**Proteins in styrene-maleic acid-resistant membrane fragments from human Nalm6 pre-B leukaemia cells [1-288 of 577]**

Styrene-maleic acid (SMA) copolymer breaks membranes into small lipid nanodiscs, except for large fragments enriched in raft lipids that resist solubilization. Such fragments were sedimented from Nalm6 cells, a human B-cell precursor leukaemia line, and analysed by label-free proteomics.

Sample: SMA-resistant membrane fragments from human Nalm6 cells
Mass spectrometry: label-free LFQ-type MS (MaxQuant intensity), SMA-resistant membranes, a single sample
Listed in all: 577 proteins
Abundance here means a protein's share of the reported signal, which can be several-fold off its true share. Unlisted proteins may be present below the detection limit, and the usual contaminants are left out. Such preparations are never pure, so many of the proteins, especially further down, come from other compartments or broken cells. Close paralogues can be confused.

ACTG1 (Actin, cytoplasmic 2) | 5.3%, usual location: cytoplasm and cytoskeleton
GNAI2 (Guanine nucleotide-binding protein G(i) subunit alpha-2) | 2.5%, usual location: cytoplasm and cytoskeleton
VDAC1 (Non-selective voltage-gated ion channel VDAC1) | 2.5%, usual location: mitochondrion and cell membrane
MME (Neprilysin) | 2.2%, usual location: cell membrane
DPEP1 (Dipeptidase 1) | 2.1%, usual location: apical cell membrane and cell projection
HSP90AB1 (Heat shock protein HSP 90-beta) | 1.8%, usual location: cytoplasm and melanosome
H2AC14/H2AC12/H2AC7/… (Histone H2A type 1-J) | 1.8%, usual location: nucleus and chromosome
TUBA1B (Tubulin alpha-1B chain) | 1.8%, usual location: cytoplasm and cytoskeleton
H4C1 (Histone H4) | 1.7%, usual location: nucleus and chromosome
SLC25A6 (ADP/ATP translocase 3) | 1.6%, usual location: mitochondrion and membrane
CD55 (Complement decay-accelerating factor) | 1.6%, usual location: cell membrane and secreted
H2BC15/H2BC9/H2BC14/… (Histone H2B type 1-N) | 1.5%, usual location: nucleus and chromosome
STOML2 (Stomatin-like protein 2, mitochondrial) | 1.5%, usual location: cell membrane and mitochondrion
EEF1A1/EEF1A1P5 (Elongation factor 1-alpha 1) | 1.5%, usual location: cytoplasm and nucleus
CD48 (CD48 antigen) | 1.5%, usual location: cell membrane and membrane raft
NNT (NAD(P) transhydrogenase, mitochondrial) | 1.4%, usual location: mitochondrion
PHB1 (Prohibitin 1) | 1.3%, usual location: mitochondrion and nucleus
COX4I1 (Cytochrome c oxidase subunit 4 isoform 1, mitochondrial) | 1.3%, usual location: mitochondrion
VDAC2 (Non-selective voltage-gated ion channel VDAC2) | 1.3%, usual location: mitochondrion and membrane
COX5B (Cytochrome c oxidase subunit 5B, mitochondrial) | 1.2%, usual location: mitochondrion
NCL (Nucleolin) | 1.1%, usual location: nucleus and nucleolus
NPM1 (Nucleophosmin) | 1.1%, usual location: nucleus and nucleolus
COX5A (Cytochrome c oxidase subunit 5A, mitochondrial) | 1.1%, usual location: mitochondrion
PRDX1 (Peroxiredoxin-1) | 1%, usual location: cytoplasm and melanosome
MT-CO2 (Cytochrome c oxidase subunit 2) | 1%, usual location: mitochondrion
COX7A2 (Cytochrome c oxidase subunit 7A2, mitochondrial) | 1%, usual location: mitochondrion
GAPDH (Glyceraldehyde-3-phosphate dehydrogenase) | 0.99%, usual location: cytoplasm and cytosol
HNRNPA2B1 (Heterogeneous nuclear ribonucleoproteins A2/B1) | 0.99%, usual location: nucleus and nucleoplasm
HSPA8 (Heat shock cognate 71 kDa protein) | 0.97%, usual location: cytoplasm and melanosome
TUBB4B (Tubulin beta-4B chain) | 0.9%, usual location: cytoplasm and cytoskeleton
VNN1 (Pantetheinase) | 0.87%, usual location: cell membrane
RAP2B (Ras-related protein Rap-2b) | 0.87%, usual location: recycling endosome membrane
PHB2 (Prohibitin-2) | 0.8%, usual location: mitochondrion and cytoplasm
HNRNPA1 (Heterogeneous nuclear ribonucleoprotein A1) | 0.79%, usual location: nucleus and cytoplasm
PPIA (Peptidyl-prolyl cis-trans isomerase A) | 0.73%, usual location: cytoplasm and secreted
PKM (Pyruvate kinase PKM) | 0.7%, usual location: cytoplasm and nucleus
ANXA2/ANXA2P2 (Annexin A2) | 0.69%, usual location: secreted and extracellular space
PFN1 (Profilin-1) | 0.62%, usual location: cytoplasm and cytoskeleton
PAG1 (Phosphoprotein associated with glycosphingolipid-enriched microdomains 1) | 0.6%, usual location: cell membrane
LAMTOR1 (Ragulator complex protein LAMTOR1) | 0.59%, usual location: lysosome and late endosome membrane
TUBB (Tubulin beta chain) | 0.58%, usual location: cytoplasm and cytoskeleton
RPS27A (Ubiquitin-ribosomal protein eS31 fusion protein) | 0.57%, usual location: cytoplasm and nucleus
ENO1 (Alpha-enolase) | 0.56%, usual location: cytoplasm and cell membrane
VIM (Vimentin) | 0.53%, usual location: cytoplasm and cytoskeleton
SRSF1 (Serine/arginine-rich splicing factor 1) | 0.5%, usual location: cytoplasm and nucleus
HNRNPK (Heterogeneous nuclear ribonucleoprotein K) | 0.49%
H3C1 (Histone H3.1) | 0.48%, usual location: nucleus and chromosome
HMGB1/HMGB1P1 (High mobility group protein B1) | 0.45%, usual location: nucleus and chromosome
CILP (Cartilage intermediate layer protein 1) | 0.44%, usual location: secreted and extracellular space
SRSF7 (Serine/arginine-rich splicing factor 7) | 0.42%, usual location: nucleus and cytoplasm
COX6C (Cytochrome c oxidase subunit 6C) | 0.41%, usual location: mitochondrion
JAKMIP2 (Janus kinase and microtubule-interacting protein 2) | 0.41%, usual location: Golgi
CTSD (Cathepsin D) | 0.41%, usual location: lysosome and melanosome
HSPD1 (60 kDa heat shock protein, mitochondrial) | 0.41%, usual location: mitochondrion
CFL1 (Cofilin-1) | 0.38%, usual location: nucleus and cytoplasm
MYH9 (Myosin-9) | 0.37%, usual location: cytoplasm and cytoskeleton
SRSF3 (Serine/arginine-rich splicing factor 3) | 0.37%, usual location: nucleus and cytoplasm
SLC25A5 (ADP/ATP translocase 2) | 0.36%, usual location: mitochondrion and membrane
ALDOA (Fructose-bisphosphate aldolase A) | 0.36%, usual location: cytoplasm and myofibril
FBN1 (Fibrillin-1) | 0.34%, usual location: secreted and extracellular space
PDLIM1 (PDZ and LIM domain protein 1) | 0.32%, usual location: cytoplasm and cytoskeleton
IGK@ (IGK@ protein) | 0.31%
HSPE1 (10 kDa heat shock protein, mitochondrial) | 0.29%, usual location: mitochondrion
SRSF2 (Serine/arginine-rich splicing factor 2) | 0.29%, usual location: nucleus and nucleoplasm
COX7C (Cytochrome c oxidase subunit 7C, mitochondrial) | 0.29%, usual location: mitochondrion
GNAI3 (Guanine nucleotide-binding protein G(i) subunit alpha-3) | 0.28%, usual location: cytoplasm and cell membrane
ARG1 (Arginase-1) | 0.28%, usual location: cytoplasm and cytoplasmic granule
TRA2B (Transformer-2 protein homolog beta) | 0.28%, usual location: nucleus
CAT (Catalase) | 0.26%, usual location: peroxisome
HNRNPC (Heterogeneous nuclear ribonucleoprotein C) | 0.25%
HSP90AA1 (Heat shock protein HSP 90-alpha) | 0.24%, usual location: nucleus and cytoplasm
DKFZp686C11235 (Uncharacterized protein DKFZp686C11235) | 0.24%
COL6A2 (Collagen alpha-2(VI) chain) | 0.24%, usual location: secreted and extracellular space
STMN1 (Stathmin) | 0.24%, usual location: cytoplasm and cytoskeleton
BLMH (Bleomycin hydrolase) | 0.23%, usual location: cytoplasm and cytoplasmic granule
YWHAZ (14-3-3 protein zeta/delta) | 0.22%, usual location: cytoplasm and melanosome
ACTC1/ACTA2/ACTG2 (Actin, alpha cardiac muscle 1) | 0.22%, usual location: cytoplasm and cytoskeleton
FMOD (Fibromodulin) | 0.22%, usual location: secreted and extracellular space
LGALS7 (Galectin-7) | 0.22%, usual location: cytoplasm and nucleus
ANXA1 (Annexin A1) | 0.22%, usual location: nucleus and cytoplasm
TXN (Thioredoxin) | 0.2%, usual location: nucleus and cytoplasm
TMEM256 (Transmembrane protein 256) | 0.2%, usual location: membrane
SEMG1 (Semenogelin-1) | 0.2%, usual location: secreted
PGK1 (Phosphoglycerate kinase 1) | 0.2%, usual location: cytoplasm and cytosol
CD109 (CD109 antigen) | 0.2%, usual location: cell membrane
SRSF5 (Serine/arginine-rich splicing factor 5) | 0.2%, usual location: nucleus
GSDMA (Gasdermin-A) | 0.19%, usual location: cytoplasm and perinuclear region
CPM (Carboxypeptidase M) | 0.19%, usual location: cell membrane
LAMC1 (Laminin subunit gamma-1) | 0.19%, usual location: secreted and extracellular space
HNRNPA3 (Heterogeneous nuclear ribonucleoprotein A3) | 0.18%, usual location: nucleus
HSPA5 (Endoplasmic reticulum chaperone BiP) | 0.18%, usual location: endoplasmic reticulum and melanosome
AZGP1 (Zinc-alpha-2-glycoprotein) | 0.17%, usual location: secreted
FABP5 (Fatty acid-binding protein 5) | 0.17%, usual location: cytoplasm and nucleus
ATP5F1B (ATP synthase F(1) complex subunit beta, mitochondrial) | 0.17%, usual location: mitochondrion
B2R853 (cDNA, FLJ93744, highly similar to Homo sapiens keratin 6E (KRT6E), mRNA) | 0.17%
MSN (Moesin) | 0.16%, usual location: cell membrane and cytoplasm
HNRNPD (Heterogeneous nuclear ribonucleoprotein D0) | 0.16%, usual location: nucleus and cytoplasm
TPI1 (Triosephosphate isomerase) | 0.16%, usual location: cytoplasm
ARHGDIB (Rho GDP-dissociation inhibitor 2) | 0.16%, usual location: cytoplasm and cytosol
TGFBI (Transforming growth factor-beta-induced protein ig-h3) | 0.16%, usual location: secreted and extracellular space
RPLP2 (Large ribosomal subunit protein P2) | 0.16%
HSPB1 (Heat shock protein beta-1) | 0.16%, usual location: cytoplasm and nucleus
PDIA3 (Protein disulfide-isomerase A3) | 0.15%, usual location: endoplasmic reticulum and melanosome
DCN (Decorin) | 0.15%, usual location: secreted and extracellular space
ATP5F1A (ATP synthase F(1) complex subunit alpha, mitochondrial) | 0.15%, usual location: mitochondrion and cell membrane
COL1A1 | 0.14%
LDHA (L-lactate dehydrogenase A chain) | 0.14%, usual location: cytoplasm
CBX3 (Chromobox protein homolog 3) | 0.14%, usual location: nucleus
LYZ (Lysozyme C) | 0.13%, usual location: secreted
VDAC3 (Non-selective voltage-gated ion channel VDAC3) | 0.13%, usual location: mitochondrion and membrane
NME2 (Nucleoside diphosphate kinase B) | 0.13%, usual location: cytoplasm and cell projection
RPS3 (Small ribosomal subunit protein uS3) | 0.13%, usual location: cytoplasm and nucleus
EIF5A/EIF5AL1 (Eukaryotic translation initiation factor 5A-1) | 0.13%, usual location: cytoplasm and nucleus
SET (Protein SET) | 0.13%, usual location: cytoplasm and cytosol
PSMA7 (Proteasome subunit alpha type-7) | 0.13%, usual location: cytoplasm and nucleus
HMGB2 (High mobility group protein B2) | 0.13%, usual location: nucleus and chromosome
LDHB (L-lactate dehydrogenase B chain) | 0.12%, usual location: cytoplasm and mitochondrion
LMNB1 (Lamin-B1) | 0.12%, usual location: nucleus
EIF4B (Eukaryotic translation initiation factor 4B) | 0.12%
RAN (GTP-binding nuclear protein Ran) | 0.12%, usual location: nucleus and cytoplasm
HNRNPH1 (Heterogeneous nuclear ribonucleoprotein H) | 0.12%, usual location: nucleus and nucleoplasm
PKP1 (Plakophilin-1) | 0.12%, usual location: cell junction and desmosome
MTCH2 (Mitochondrial carrier homolog 2) | 0.11%, usual location: mitochondrion
TAGLN2 (Transgelin-2) | 0.11%
MTFP1 (Mitochondrial fission process protein 1) | 0.11%, usual location: mitochondrion
TKT (Transketolase) | 0.11%
PTMA (Prothymosin alpha) | 0.11%, usual location: nucleus
MDH2 (Malate dehydrogenase, mitochondrial) | 0.1%, usual location: mitochondrion
PRDX2 (Peroxiredoxin-2) | 0.1%, usual location: cytoplasm
H1-4 (Histone H1.4) | 0.1%, usual location: nucleus and chromosome
MYL12A/MYL12B/MYL9 (Myosin regulatory light chain 12A) | 0.1%
SRSF6 (Serine/arginine-rich splicing factor 6) | 0.1%, usual location: nucleus
CANX (Calnexin) | 0.1%, usual location: endoplasmic reticulum and mitochondrion
HSPA6 (Heat shock 70 kDa protein 6) | 0.1%
SFPQ (Splicing factor, proline- and glutamine-rich) | 0.1%, usual location: nucleus and cytoplasm
LUM (Lumican) | 0.098%, usual location: secreted and extracellular space
EEF2 (Elongation factor 2) | 0.098%, usual location: cytoplasm and nucleus
RPLP0 (Large ribosomal subunit protein uL10) | 0.097%, usual location: nucleus and cytoplasm
CD9 (CD9 antigen) | 0.097%, usual location: cell membrane and membrane
MIF (Macrophage migration inhibitory factor) | 0.096%, usual location: secreted and cytoplasm
PA2G4 (Proliferation-associated protein 2G4) | 0.092%, usual location: cytoplasm and nucleus
PRELP (Prolargin) | 0.091%, usual location: secreted and extracellular space
U2AF2 (Splicing factor U2AF 65 kDa subunit) | 0.089%, usual location: nucleus
ULBP3 (UL16-binding protein 3) | 0.089%, usual location: cell membrane
HSPA9 (Stress-70 protein, mitochondrial) | 0.087%, usual location: mitochondrion and nucleus
LCP1 (Plastin-2) | 0.087%, usual location: cytoplasm and cytoskeleton
LYN (Tyrosine-protein kinase Lyn) | 0.084%, usual location: cell membrane and nucleus
EIF4A1 (Eukaryotic initiation factor 4A-I) | 0.084%, usual location: cytoplasm and perinuclear region
PAICS (Bifunctional phosphoribosylaminoimidazole carboxylase/phosphoribosylaminoimidazole succinocarboxamide synthetase) | 0.083%
CNBP (CCHC-type zinc finger nucleic acid binding protein) | 0.082%, usual location: nucleus and cytoplasm
H1-5 (Histone H1.5) | 0.082%, usual location: nucleus and chromosome
RPSA (Small ribosomal subunit protein uS2) | 0.081%, usual location: cell membrane and cytoplasm
PSMA6 (Proteasome subunit alpha type-6) | 0.081%, usual location: cytoplasm and nucleus
MYADM (Myeloid-associated differentiation marker) | 0.081%, usual location: membrane
EEF1G (Elongation factor 1-gamma) | 0.08%
CD47 (Leukocyte surface antigen CD47) | 0.078%, usual location: cell membrane
NCCRP1 (F-box only protein 50) | 0.077%, usual location: cytoplasm
SRRT (Serrate RNA effector molecule homolog) | 0.077%, usual location: nucleus and nucleoplasm
GGCT (Gamma-glutamylcyclotransferase) | 0.076%
POF1B (Protein POF1B) | 0.076%, usual location: cell junction and tight junction
NDUFA13 (NADH dehydrogenase [ubiquinone] 1 alpha subcomplex subunit 13) | 0.075%, usual location: mitochondrion and nucleus
UQCRC1 (Cytochrome b-c1 complex subunit 1, mitochondrial) | 0.072%, usual location: mitochondrion
HNRNPU (Heterogeneous nuclear ribonucleoprotein U) | 0.072%, usual location: nucleus and chromosome
ASPN (Asporin) | 0.071%, usual location: secreted and extracellular space
FUS (RNA-binding protein FUS) | 0.07%, usual location: nucleus
HSP90B1 (Endoplasmin) | 0.07%, usual location: endoplasmic reticulum and sarcoplasmic reticulum lumen
RPS12 (Small ribosomal subunit protein eS12) | 0.07%, usual location: cytoplasm and nucleus
PCBP1 (Poly(rC)-binding protein 1) | 0.069%, usual location: nucleus and cytoplasm
TMSB4X (Thymosin beta-4) | 0.069%, usual location: cytoplasm and cytoskeleton
CD58 (Lymphocyte function-associated antigen 3) | 0.066%, usual location: cell membrane
IGL@ (IGL@ protein) | 0.065%
DDX5 (Probable ATP-dependent RNA helicase DDX5) | 0.064%, usual location: nucleus and nucleolus
LUC7L2 (Putative RNA-binding protein Luc7-like 2) | 0.064%, usual location: nucleus and nucleoplasm
CCT8 (T-complex protein 1 subunit theta) | 0.061%, usual location: cytoplasm and cytoskeleton
RAB1B/RAB1C (Ras-related protein Rab-1B) | 0.06%, usual location: cytoplasm and membrane
SSRP1 (FACT complex subunit SSRP1) | 0.06%, usual location: nucleus and nucleolus
SUPT16H (FACT complex subunit SPT16) | 0.06%, usual location: nucleus and chromosome
RPS3A (Small ribosomal subunit protein eS1) | 0.06%, usual location: cytoplasm and nucleus
RPL12 (Large ribosomal subunit protein uL11) | 0.059%, usual location: cytoplasm
FLOT1 (Flotillin-1) | 0.059%, usual location: cell membrane and endosome
ALDOC (Fructose-bisphosphate aldolase C) | 0.059%
TFRC (Transferrin receptor protein 1) | 0.058%, usual location: cell membrane and melanosome
H2AZ2/H2AZ1 (Histone H2A.V) | 0.058%, usual location: nucleus and chromosome
SNAP23 (Synaptosomal-associated protein 23) | 0.058%, usual location: cell membrane and synapse
EEF1D (Elongation factor 1-delta) | 0.058%, usual location: nucleus
PSMA5 (Proteasome subunit alpha type-5) | 0.058%, usual location: cytoplasm and nucleus
ITGB1 (Integrin beta-1) | 0.058%, usual location: cell membrane and cell projection
SLC25A24 (Mitochondrial adenyl nucleotide antiporter SLC25A24) | 0.057%, usual location: mitochondrion
RPS28 (Small ribosomal subunit protein eS28) | 0.057%, usual location: cytoplasm and cytosol
HAL (Histidine ammonia-lyase) | 0.057%
NDUFS3 (NADH dehydrogenase [ubiquinone] iron-sulfur protein 3, mitochondrial) | 0.056%, usual location: mitochondrion
APOD (Apolipoprotein D) | 0.056%, usual location: secreted
DDX39B (Spliceosome RNA helicase DDX39B) | 0.056%, usual location: nucleus and cytoplasm
HSP90AB2P (Putative heat shock protein HSP 90-beta 2) | 0.056%, usual location: cytoplasm
TCL1A (T-cell leukemia/lymphoma protein 1A) | 0.055%, usual location: cytoplasm and nucleus
SUB1 (Activated RNA polymerase II transcriptional coactivator p15) | 0.055%, usual location: nucleus
IMPDH2 (Inosine-5'-monophosphate dehydrogenase 2) | 0.055%, usual location: cytoplasm and nucleus
CHCHD3 (MICOS complex subunit MIC19) | 0.054%, usual location: mitochondrion and cytoplasm
HNRNPM (Heterogeneous nuclear ribonucleoprotein M) | 0.054%, usual location: nucleus and nucleolus
OGN (Mimecan) | 0.054%, usual location: secreted and extracellular space
CAPZA1 (F-actin-capping protein subunit alpha-1) | 0.054%, usual location: cytoplasm and cytoskeleton
S100A16 (Protein S100-A16) | 0.053%, usual location: nucleus and nucleolus
CIRBP (Cold-inducible RNA-binding protein) | 0.053%, usual location: nucleus and nucleoplasm
ULBP2/RAET1G/RAET1L (UL16-binding protein 2) | 0.052%, usual location: cell membrane and endoplasmic reticulum
THRAP3 (Thyroid hormone receptor-associated protein 3) | 0.051%, usual location: nucleus and nucleoplasm
DKFZp686J1372 (Epididymis luminal protein 189) | 0.051%
NDUFA8 (NADH dehydrogenase [ubiquinone] 1 alpha subcomplex subunit 8) | 0.051%, usual location: mitochondrion
SEMG2 (Semenogelin-2) | 0.05%, usual location: secreted
CYB5B (Cytochrome b5 type B) | 0.05%, usual location: mitochondrion
ARHGDIA (Rho GDP-dissociation inhibitor 1) | 0.048%, usual location: cytoplasm
RPLP1 (Large ribosomal subunit protein P1) | 0.048%
CALM3/CALM2/CALM1 (Calmodulin-3) | 0.047%, usual location: cytoplasm and cytoskeleton
YWHAE (14-3-3 protein epsilon) | 0.047%, usual location: nucleus and cytoplasm
HNRNPAB (Heterogeneous nuclear ribonucleoprotein A/B) | 0.047%, usual location: nucleus and cytoplasm
PSMB3 (Proteasome subunit beta type-3) | 0.046%, usual location: cytoplasm and nucleus
ERH (Enhancer of rudimentary homolog) | 0.046%, usual location: nucleus
RPS13 (Small ribosomal subunit protein uS15) | 0.046%, usual location: cytoplasm and nucleus
MT1X/MT1M/MT1G (Metallothionein-1X) | 0.046%
LAMP1 (Lysosome-associated membrane glycoprotein 1) | 0.046%, usual location: lysosome and endosome membrane
IMMT (MICOS complex subunit MIC60) | 0.045%, usual location: mitochondrion
RPS14 (Small ribosomal subunit protein uS11) | 0.045%, usual location: cytoplasm and nucleus
XRCC6 (X-ray repair cross-complementing protein 6) | 0.045%, usual location: nucleus and chromosome
PLP2 (Proteolipid protein 2) | 0.045%, usual location: membrane
A2ML1 (Alpha-2-macroglobulin-like protein 1) | 0.045%, usual location: secreted
TPP1 (Tripeptidyl-peptidase 1) | 0.045%, usual location: lysosome and melanosome
B4DQ50 (protein-glutamine gamma-glutamyltransferase) | 0.045%
SFN (14-3-3 protein sigma) | 0.045%, usual location: cytoplasm and nucleus
DDX17 (Probable ATP-dependent RNA helicase DDX17) | 0.044%, usual location: nucleus and nucleolus
PSMA2 (Proteasome subunit alpha type-2) | 0.044%, usual location: cytoplasm and nucleus
CLTC (Clathrin heavy chain 1) | 0.044%, usual location: cytoplasmic vesicle membrane and membrane
PSMB1 (Proteasome subunit beta type-1) | 0.044%, usual location: cytoplasm and nucleus
CYCS (Cytochrome c) | 0.043%, usual location: mitochondrion
DEK (Protein DEK) | 0.042%, usual location: nucleus
PARK7 (Parkinson disease protein 7) | 0.041%, usual location: cell membrane and cytoplasm
RAP2C (Ras-related protein Rap-2c) | 0.041%, usual location: cytoplasm and recycling endosome membrane
THBS4 (Thrombospondin-4) | 0.04%, usual location: endoplasmic reticulum and sarcoplasmic reticulum
RPS10 (Small ribosomal subunit protein eS10) | 0.04%, usual location: cytoplasm and nucleus
RACK1 (Small ribosomal subunit protein RACK1) | 0.039%, usual location: cell membrane and cytoplasm
PDIA6 (Protein disulfide-isomerase A6) | 0.039%, usual location: endoplasmic reticulum and cell membrane
HLA-DRB1 (HLA class II histocompatibility antigen, DRB1 beta chain) | 0.039%, usual location: cell membrane and endoplasmic reticulum
PTGES3 (Prostaglandin E synthase 3) | 0.039%, usual location: cytoplasm
RAB11B/RAB11A (Ras-related protein Rab-11B) | 0.039%, usual location: recycling endosome membrane and cytoplasmic vesicle
RAB7A (Ras-related protein Rab-7a) | 0.038%, usual location: cytoplasmic vesicle and phagosome membrane
ZZEF1 (Zinc finger ZZ-type and EF-hand domain-containing protein 1) | 0.038%
EEF1B2 (Elongation factor 1-beta) | 0.038%
GMFB (Glia maturation factor beta) | 0.038%
ZRANB2 (Zinc finger Ran-binding domain-containing protein 2) | 0.037%, usual location: nucleus
RPS21 (Small ribosomal subunit protein eS21) | 0.037%, usual location: cytoplasm and cytosol
H2AX/H2AC1 (Histone H2AX) | 0.036%, usual location: nucleus and chromosome
NONO (Non-POU domain-containing octamer-binding protein) | 0.036%, usual location: nucleus and nucleolus
CCT6A (T-complex protein 1 subunit zeta) | 0.036%, usual location: cytoplasm
PSME1 (Proteasome activator complex subunit 1) | 0.035%
PTBP1 (Polypyrimidine tract-binding protein 1) | 0.035%, usual location: nucleus
NDUFB3 (NADH dehydrogenase [ubiquinone] 1 beta subcomplex subunit 3) | 0.035%, usual location: mitochondrion
NDUFB4 (NADH dehydrogenase [ubiquinone] 1 beta subcomplex subunit 4) | 0.035%, usual location: mitochondrion
ECM1 (Extracellular matrix protein 1) | 0.034%, usual location: secreted and extracellular space
COL12A1 (Collagen alpha-1(XII) chain) | 0.034%, usual location: secreted and extracellular space
TUBB8 (Tubulin beta-8 chain) | 0.034%, usual location: cytoplasm and cytoskeleton
SSB (Lupus La protein) | 0.034%, usual location: nucleus
SRSF10 (Serine/arginine-rich splicing factor 10) | 0.034%, usual location: nucleus and cytoplasm
HNRNPF (Heterogeneous nuclear ribonucleoprotein F) | 0.033%, usual location: nucleus and nucleoplasm
DUT (Deoxyuridine 5'-triphosphate nucleotidohydrolase, mitochondrial) | 0.033%, usual location: nucleus and mitochondrion
NDUFV1 (NADH dehydrogenase [ubiquinone] flavoprotein 1, mitochondrial) | 0.033%, usual location: mitochondrion
CLIC1 (Chloride intracellular channel protein 1) | 0.033%, usual location: nucleus and cytoplasm
TRIM28 (Transcription intermediary factor 1-beta) | 0.033%, usual location: nucleus
NACA (Nascent polypeptide-associated complex subunit alpha, muscle-specific form) | 0.033%, usual location: cytoplasm and nucleus
PGAM1 (Phosphoglycerate mutase 1) | 0.033%
A0A7S5C533 (IGH c3867_heavy_IGHV3-7_IGHD3-10_IGHJ6) | 0.033%
HNRNPA0 (Heterogeneous nuclear ribonucleoprotein A0) | 0.033%, usual location: nucleus
ASAH1 (Acid ceramidase) | 0.032%, usual location: lysosome and secreted
LMNA (Prelamin-A/C) | 0.032%, usual location: nucleus and nucleoplasm
TMPO (Lamina-associated polypeptide 2, isoform alpha) | 0.032%, usual location: nucleus and chromosome
CAP1 (Adenylyl cyclase-associated protein 1) | 0.032%, usual location: cell membrane
HLA-DRA (HLA class II histocompatibility antigen, DR alpha chain) | 0.032%, usual location: cell membrane and endoplasmic reticulum
ACTB (Actin, cytoplasmic 1) | 0.031%, usual location: cytoplasm and cytoskeleton
RPS2 (Small ribosomal subunit protein uS5) | 0.031%, usual location: cytoplasm and nucleus
STMN2 (Stathmin-2) | 0.03%, usual location: cytoplasm and perinuclear region
SYNCRIP (Heterogeneous nuclear ribonucleoprotein Q) | 0.03%, usual location: cytoplasm and microsome
CDC42 (Cell division control protein 42 homolog) | 0.03%, usual location: cell membrane and cytoplasm
BGN (Biglycan) | 0.03%, usual location: secreted and extracellular space
AHCY (Adenosylhomocysteinase) | 0.029%, usual location: cytoplasm and melanosome
NAP1L1 (Nucleosome assembly protein 1-like 1) | 0.029%, usual location: nucleus and melanosome
GSN (Gelsolin) | 0.029%, usual location: cytoplasm and cytoskeleton
SLC25A20 (Mitochondrial carnitine/acylcarnitine carrier protein) | 0.029%, usual location: mitochondrion
MUC5B (Mucin-5B) | 0.029%, usual location: secreted
RNPS1 (RNA-binding protein with serine-rich domain 1) | 0.029%, usual location: nucleus and cytoplasm
RPL11 (Large ribosomal subunit protein uL5) | 0.029%, usual location: nucleus and nucleolus
CILP2 (Cartilage intermediate layer protein 2) | 0.028%, usual location: secreted and extracellular space

Neprilysin (MME, the CD10 marker of B-cell precursors) is among the most intense proteins, along with the GPI-anchored dipeptidase DPEP1, pantetheinase VNN1, CD55 and CD48 and the raft adaptor PAG1. Mitochondrial membrane proteins such as VDACs, prohibitins and cytochrome c oxidase subunits are also abundant.